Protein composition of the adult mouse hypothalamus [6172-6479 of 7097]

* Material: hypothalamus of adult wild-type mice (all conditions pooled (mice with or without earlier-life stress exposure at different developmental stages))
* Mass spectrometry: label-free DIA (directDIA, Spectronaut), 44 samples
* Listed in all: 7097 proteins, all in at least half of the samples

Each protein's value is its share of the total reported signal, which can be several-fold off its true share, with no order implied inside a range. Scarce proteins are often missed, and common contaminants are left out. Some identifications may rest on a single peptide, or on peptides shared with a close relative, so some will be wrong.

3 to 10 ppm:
* Abcc4 [E9Q236]
* Abcd1 [P48410]
* Acad11 [Q80XL6]
* Ace2 [Q8R0I0]
* Acvr2a [P27038]
* Akt2 [Q60823]
* Alk [P97793]
* Alkbh5 [Q3TSG4]
* Alpl [P09242]
* Ankrd44 [B2RXR6]
* Ap4e1 [Q80V94]
* Arhgap24 [Q8C4V1]
* Arhgap27 [A2AB59]
* Arnt2 [Q61324]
* Asb3 [Q9WV72]
* Atp11b [Q6DFW5]
* Atxn3 [Q9CVD2]
* Azgp1 [Q64726]
* B3galnt1 [Q920V1]
* B4galt3 [Q91YY2]
* Bcap29 [Q61334]
* Bend6 [Q6PFX2]
* Bet1l [O35153]
* Bptf [A2A654]
* Brap [Q99MP8]
* Brd2 [Q7JJ13]
* C8g [Q8VCG4]
* C9 [P06683]
* Caap1 [Q8VDY9]
* Cables1 [Q9ESJ1]
* Casp9 [Q8C3Q9]
* Cav2 [Q9WVC3]
* Ccp110 [Q7TSH4]
* Cdh18 [E9Q9Q6]
* Cdh19 [E9Q3A7]
* Cdkl5 [Q3UTQ8]
* Ces1b [D3Z5G7]
* Cfhr2 [A0A668KLU9]
* Cfp [P11680]
* Cgn [A0A5F8MPT6]
* Chd2 [E9PZM4]
* Chd8 [Q09XV5]
* Chic2 [Q9D9G3]
* Chodl [Q9CXM0]
* Chrm3 [Q9ERZ3]
* Cibar1 [Q8BP22]
* Clcn2 [Q9R0A1]
* Clec3b [P43025]
* Cmtm6 [Q9CZ69]
* Cnot11 [Q9CWN7]
* Cobll1 [Q3UMF0]
* Csmd3 [Q80T79]
* Ctsh [P49935]
* Cyb5r4 [Q3TDX8]
* Dcaf12l1 [Q8CBW4]
* Ddx39a [Q8VDW0]
* Ddx47 [Q9CWX9]
* Dennd4c [A6H8H2]
* Dlx2/Dlx5/Dlx6/… [P40764]
* Dmac2 [Q9D7K5]
* Dock2 [Q8C3J5]
* Dock6 [Q8VDR9]
* Dtd2 [Q8BHA3]
* Dusp14 [Q9JLY7]
* Dyrk1b [Q9Z188]
* Edem3 [Q2HXL6]
* Ehhadh [Q9DBM2]
* Eloa [Q8CB77]
* Eml5 [Q8BQM8]
* Eri3 [Q8C460]
* Esyt3 [Q5DTI8]
* Exd2 [Q8VEG4]
* Extl3 [Q9WVL6]
* F13a1 [Q8BH61]
* F2 [P19221]
* Faim [Q9WUD8]
* Fam110b [Q8C739]
* Fam13c [Q9DBR2]
* Fam174a [Q9D3L0]
* Far1 [Q922J9]
* Fas [P25446]
* Fat1 [A0A087WRT4]
* Fat3 [Q8BNA6]
* Fbxl2 [Q8BH16]
* Fcho1 [Q8K285]
* Fer [P70451]
* Fgd6 [Q69ZL1]
* Fhod3 [Q76LL6]
* Flnc [Q8VHX6]
* Flrt2 [Q8BLU0]
* Fmo5 [P97872]
* Focad [A2AKG8]
* Gan [Q8CA72]
* Gbp7 [Q91Z40]
* Gnl3 [Q8CI11]
* Gpalpp1 [Q69ZC8]
* Gpat3 [Q8C0N2]
* Grtp1 [Q9D3N8]
* Gtpbp3 [Q923K4]
* Hacl1 [Q9QXE0]
* Heatr1 [G3X9B1]
* Herc3 [A6H6S0]
* Hpf1 [Q8CFE2]
* Hspg2 [B1B0C7]
* Ighg1 [P01868]
* Ighg2b [A0A075B5P3]
* Ints14 [Q8R3P6]
* Iqgap2 [Q3UQ44]
* Itga2b [Q9QUM0]
* Jak2 [Q62120]
* Jchain [P01592]
* Kcnh7 [Q9ER47]
* Kct2 [Q8K201]
* Kctd13 [Q8BGV7]
* Kdelr1 [Q99JH8]
* Khk [A0A0J9YTU1]
* Kif21b [Q9QXL1]
* Klhl42 [Q8BFQ9]
* Krt18 [P05784]
* Lrch3 [B2RXP1]
* Lrrc14 [Q8VC16]
* Lyrm1 [Q9CQB7]
* Lztr1 [Q9CQ33]
* Maea [Q4VC33]
* Magt1 [Q9CQY5]
* Marcksl1 [P28667]
* Mcur1 [Q9CXD6]
* Med12/Med12l [A2AGH6]
* Med15 [Q924H2]
* Men1 [O88559]
* Mfhas1 [Q3V1N1]
* Mgat5 [Q8R4G6]
* Mib1 [Q80SY4]
* Micu2 [Q8CD10]
* Mon1a [Q6PDG8]
* Mon1b [Q8BMQ8]
* Mpo [P11247]
* Mpz [A0A5F8MPM4]
* Mre11 [Q61216]
* Mroh1 [E0CZ22]
* Mrps24 [Q9CQV5]
* mt-Co3 [P00416]
* Mtcl2 [E1U8D0]
* Mthfsd [Q3URQ7]
* Mvb12b [Q6KAU4]
* Mybpc1 [Q6P6L5]
* Nek3 [Q9R0A5]
* Nfyc [P70353]
* Nhsl3 [A2A7S8]
* Nicn1 [Q9CQM0]
* Nifk [Q91VE6]
* Nip7 [Q9CXK8]
* Nkapl/Nkap [Q5SZT7]
* Nol6 [Q8R5K4]
* Nol9 [Q3TZX8]
* Nos1ap [Q9D3A8]
* Npy1r [Q04573]
* Nr2c2ap [Q3TV70]
* Nrip3 [Q9JJR9]
* Ntan1 [Q64311]
* Nudt13 [Q8JZU0]
* Ogn [Q62000]
* Otof [Q9ESF1]
* Ig heavy chain V region MOPC 104E (P01756)
* Overexpressed in colon carcinoma 1 protein homolog (P0C913)
* Paip2b [Q91W45]
* Pak1ip1 [Q9DCE5]
* Paqr8 [Q80ZE5]
* Pard3 [Q99NH2]
* Parp12 [Q8BZ20]
* Parp3 [Q3ULW8]
* Pawr [Q925B0]
* Pctp [P53808]
* Pdp2 [Q504M2]
* Peli1 [Q8C669]
* Pex1 [Q5BL07]
* Pgm5 [Q8BZF8]
* Phf2 [Q9WTU0]
* Pigo [Q9JJI6]
* Pik3c2a [Q61194]
* Pik3cb [Q8BTI9]
* Pkd2 [O35245]
* Pld1 [Q9Z280]
* Plekhm2 [Q80TQ5]
* Plxnd1 [Q3UH93]
* Polr3a [B2RXC6]
* Ppp1r17 [Q9Z2E4]
* Ppp1r37 [Q8BKR5]
* Prkcq [Q02111]
* Prmt3 [Q922H1]
* Prrc2b [F8WHT3]
* Psmg1 [Q9JK23]
* Pter [Q60866]
* Ptpn13 [Q64512]
* Pus1 [Q9WU56]
* Pvr [Q8K094]
* UPF0690 protein C1orf52 homolog (Q9CWU4)
* Qsox1 [Q8BND5]
* R3hcc1 [Q8BSI6]
* Rabl2 [E9Q9D5]
* Ralgps2 [Q9ERD6]
* Rasa2 [P58069]
* Rasgef1a [A0A0N4SVF2]
* Rbbp6 [P97868]
* Rbm28 [Q8CGC6]
* Rbms3/Rbms1 [Q8BWL5]
* Rcsd1 [Q3UZA1]
* Rfc2 [Q9WUK4]
* Rfx5 [Q9JL61]
* Rgn [Q64374]
* Rhbdl3 [P58873]
* Rnaseh2a [Q9CWY8]
* Rnf113a2 [Q14B01]
* Rnf220 [Q6PDX6]
* Rpgr [Q9R0X5]
* Rpl35a [O55142]
* Rprd2 [Q6NXI6]
* Rrad [O88667]
* Rragb [Q6NTA4]
* Rrm1 [P07742]
* Rrp7a [Q9D1C9]
* Rsph4a [Q8BYM7]
* Rsph9 [Q9D9V4]
* Rtn4rl1 [Q8K0S5]
* S100a4 [P07091]
* Samd4a [Q8CBY1]
* Samd4b [Q80XS6]
* Sap130 [Q8BIH0]
* Sbno1 [Q689Z5]
* Senp7 [Q8BUH8]
* Serpina3n [Q91WP6]
* Serping1 [P97290]
* Sft2d2 [Q8VD57]
* Sh2b2 [Q9JID9]
* Sh3bp5l [Q99LH9]
* Sh3pxd2b [A2AAY5]
* Sh3rf1 [Q69ZI1]
* Sipa1l2 [Q80TE4]
* Slc22a17 [A0A2I3BQG7]
* Slc25a42 [Q8R0Y8]
* Slc26a6 [Q8CIW6]
* Slc27a3 [O88561]
* Slc43a1 [Q8BSM7]
* Slc66a2 [Q80XM9]
* Slc6a15 [Q8BG16]
* Slc7a1 [Q09143]
* Slitrk2 [Q810C0]
* Spns1 [Q8R0G7]
* Srsf6 [Q3TWW8]
* St7l/St7 [Q8K4P7]
* Steep1 [Q8VDP2]
* Stk10 [O55098]
* Stx2 [Q3TJ55]
* Suox [Q8R086]
* Szt2 [A2A9C3]
* Tanc1 [Q0VGY8]
* Tapbp [Q9R233]
* Tbc1d1 [Q60949]
* Tbc1d19 [Q8VDV7]
* Tbc1d8b [A3KGB4]
* Tdrd3 [Q91W18]
* Tdrd7 [Q8K1H1]
* Thg1l [Q9CY52]
* Tle3 [Q08122]
* Tmem132c [Q8CEF9]
* Tmem151a [Q6GQT5]
* Tmem70 [Q921N7]
* Tmem9b [Q9JJR8]
* Tmod1 [P49813]
* Tnrc6b [Q8BKI2]
* Top3b [Q9Z321]
* Trim24 [Q64127]
* Trim67 [Q505D9]
* Trip4 [Q9QXN3]
* Trmt1l [A2RSY6]
* Tspan4 [Q9DCK3]
* Tssc4 [Q9JHE7]
* Ttyh2 [Q3TH73]
* Tusc1 [Q673H1]
* Tut7 [Q5BLK4]
* Txnrd3 [Q99MD6]
* Ubap1 [Q8BH48]
* Ugdh [O70475]
* Unc13c [Q8K0T7]
* Usp31 [E9Q6Y8]
* Usp34 [Q6ZQ93]
* Vamp5 [Q9Z2P8]
* Vamp8 [O70404]
* Vav3 [Q9R0C8]
* Vwa5b2 [Q3UR50]
* Wapl [Q65Z40]
* Wdr45b [Q9CR39]
* Wdr70 [Q3TWF6]
* Wwc1 [Q5SXA9]
* Wwc2 [Q6NXJ0]
* Xkr4 [Q5GH67]
* Zbtb11 [G5E8B9]
* Zc3h14 [Q8BJ05]
* Zdhhc9 [P59268]
* Zeb1 [Q64318]
* Zfand6 [Q9DCH6]
* Zfyve27 [Q3TXX3]
* Zhx3 [Q8C0Q2]
* Zmym2 [Q9CU65]
* Zmym3 [Q9JLM4]
* Znf22 [Q9ERU3]
* Znf385a [Q8VD12]
* Znrf2 [Q71FD5]